== Proteins in skin mucus of the common octopus (Octopus vulgaris) ==

Skin mucus was scraped from the arm surfaces of wild-caught common octopuses held in aquaria and sampled under anaesthesia, then digested and analysed by shotgun proteomics. Octopus mucus is secreted by epidermal mucocytes and goblet cells and forms the animal's first barrier against its environment. Because no complete O. vulgaris protein set was available, peptides were matched to sequences from related octopus species, mainly Octopus sinensis.

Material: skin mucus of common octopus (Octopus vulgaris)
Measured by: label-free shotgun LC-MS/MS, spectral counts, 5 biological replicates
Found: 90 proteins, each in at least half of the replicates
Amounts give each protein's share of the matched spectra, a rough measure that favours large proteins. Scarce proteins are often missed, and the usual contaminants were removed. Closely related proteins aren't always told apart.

gene,description,share (ppm),found_in
LOC115212215,hemocyanin 1-like,440000,5/5
LOC115213260,CD109 antigen isoform X2,71000,5/5
LOC115225111,"myosin heavy chain, striated muscle",35000,4/5
LOC115211670,"hemocyanin G-type, units Oda to Odg",34000,5/5
LOC115218392,paramyosin-like,23000,4/5
LOC115222954,70 kDa neurofilament protein isoform X2,18000,5/5
LOC115214120,"actin, cytoplasmic",17000,4/5
LOC115220251,filamin-A isoform X1,16000,5/5
LOC115215420,mucin-5AC-like,13000,5/5
LOC115218089,Uncharacterized protein LOC115218089,8800,5/5
LOC115232146,collagen alpha-4(VI) chain,8800,5/5
LOC115224399,mucin-19-like,8800,4/5
OCBIM_22029078mg,Histone H4,8300,5/5
LOC115222368,"myosin heavy chain, non-muscle isoform X3",7900,5/5
LOC115211664,gelsolin-like protein 2,7800,5/5
LOC115228018,superoxide dismutase,7600,5/5
LOC115220772,heat shock cognate 71 kDa protein,7300,4/5
LOC115222739,70 kDa neurofilament protein-like isoform X4,7300,5/5
LOC118767372,intermediate filament protein ifa-4-like,7200,4/5
LOC115219749,serotransferrin-1-like,7100,3/5
LOC115214248,Uncharacterized protein LOC115214248,6900,5/5
LOC115229655,collagen alpha-1(XII) chain,6900,5/5
LOC115209840,protein DD3-3,6600,5/5
LOC115211889,glutathione S-transferase isoform X1,6500,4/5
LOC115209888,gelsolin-like protein 2,5900,4/5
LOC115222955,70 kDa neurofilament protein,5700,5/5
LOC115210626,tropomyosin Tod p 1.0102 isoform X14,5600,3/5
LOC115217845,Glyceraldehyde-3-phosphate dehydrogenase,5400,5/5
LOC115223377,Aminopeptidase,5100,5/5
LOC115213503,mucin-like protein,5000,4/5
LOC115210201,neuroglian isoform X1,5000,4/5
LOC118767007,short-chain collagen C4-like,4600,4/5
OCBIM_22038101mg,Thymosin beta,4500,5/5
LOC115231407,hephaestin-like protein,4500,5/5
LOC115210643,Calmodulin,4500,5/5
LOC115222802,histone H1-like,4200,5/5
LOC115226244,Fructose-bisphosphate aldolase,4100,4/5
LOC115223512,Uncharacterized protein LOC115223512,3900,5/5
LOC118767023,short-chain collagen C4-like,3800,3/5
LOC115215618,Calreticulin,3800,5/5
LOC115223852,Glutathione transferase,3800,4/5
LOC115231769,Protein disulfide-isomerase,3600,3/5
LOC115216469,myosin-2 essential light chain isoform X2,3500,4/5
OCBIM_22014847mg,Protein SET,3500,5/5
LOC115225305,insulin-like growth factor-binding protein complex acid labile subunit isoform X7,3500,4/5
LOC115216635,plectin,3100,3/5
LOC115219536,calcium-dependent protein kinase 12 isoform X2,3000,5/5
LOC115214980,1-Cys peroxiredoxin,2900,4/5
LOC115212785,Fascin,2900,4/5
OCTVUL_1B025895,Superoxide dismutase,2800,3/5
LOC115221592,peroxidase-like protein,2500,4/5
OCBIM_22032865mg,Short-chain collagen C4-like,2500,5/5
LOC115225885,moesin isoform X4,2500,3/5
LOC115222952,70 kDa neurofilament protein,2500,3/5
OCBIM_22009637mg,14_3_3 domain-containing protein,2400,4/5
LOC115216611,Adenosylhomocysteinase,2400,3/5
LOC115222969,"sushi, von Willebrand factor type A, EGF and pentraxin domain-containing protein 1 isoform X1",2300,3/5
LOC115213862,Peptidyl-prolyl cis-trans isomerase,2200,4/5
LOC118764670,SCO-spondin-like,2200,3/5
LOC115222946,Glutamine synthetase,2100,5/5
LOC115222191,regucalcin,2100,4/5
LOC115215062,peroxiredoxin-2,2000,4/5
LOC115222869,Tetraspanin,2000,4/5
LOC115214760,myosin regulatory light chain 12B isoform X1,2000,4/5
LOC115218491,Uncharacterized protein LOC115218491,2000,5/5
LOC115225721,Uncharacterized protein LOC115225721,2000,4/5
OCBIM_22002200mg,40S ribosomal protein SA,2000,4/5
LOC115213348,Carbonic anhydrase,1900,4/5
LOC115209344,Beta-N-acetylhexosaminidase,1800,3/5
LOC115211872,Uncharacterized protein LOC115211872,1700,5/5
LOC115212804,Na(+)/H(+) exchange regulatory cofactor NHE-RF3 isoform X2,1600,3/5
LOC115223583,gastrotropin,1600,3/5
LOC115227715,spectrin alpha chain isoform X2,1500,3/5
LOC118766835,short-chain collagen C4-like isoform X1,1500,3/5
LOC115223921,Gamma-cystathionase,1500,3/5
LOC115224300,2-phospho-D-glycerate hydro-lyase,1400,3/5
LOC115217030,echinoderm microtubule-associated protein-like 2 isoform X8,1400,3/5
LOC115219333,Uncharacterized protein LOC115219333,1400,3/5
LOC115211717,tropomyosin Tod p 1.0102,1400,3/5
LOC118767020,short-chain collagen C4-like,1200,3/5
LOC115215584,ATP synthase subunit beta,1200,3/5
LOC115221572,short-chain collagen C4-like isoform X1,1100,3/5
LOC115211594,Uncharacterized protein LOC115211594,1100,3/5
OCBIM_22038334mg,TGc domain-containing protein,1100,3/5
LOC115212957,Malate dehydrogenase,1100,3/5
LOC115219769,probable phosphoglycerate mutase,1100,3/5
LOC115217959,Protein disulfide-isomerase,1100,3/5
LOC115212770,collagen alpha-1(I) chain isoform X1,1000,3/5
LOC115224696,Uncharacterized protein LOC115224696,1000,3/5
LOC115213936,Alpha-galactosidase,930,3/5

Values are each protein's share of all identified spectra, not absolute amounts. Hemocyanin, the copper-based oxygen carrier of cephalopod hemolymph, dominates the list, so the collected mucus likely holds a large share of hemolymph. Muscle proteins (striated myosin, paramyosin, tropomyosin) and neurofilament proteins also rank high, which likely reflects cells and tissue picked up from the nerve-rich arms during scraping. Secreted mucins, collagens and antioxidant enzymes such as superoxide dismutase and glutathione transferases fit a protective surface secretion.